== ABLIM2 (actin binding LIM protein family, member 2) in Equus caballus ==

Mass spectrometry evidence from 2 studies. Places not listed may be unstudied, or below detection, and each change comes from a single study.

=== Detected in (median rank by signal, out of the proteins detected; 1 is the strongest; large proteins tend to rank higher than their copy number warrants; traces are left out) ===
right ventricle: no. 2700 of 4600 (1 study)
left ventricle: no. 2700 of 4500 (1 study)
superficial digital flexor tendon: no. 3200 of 4600 (1 study)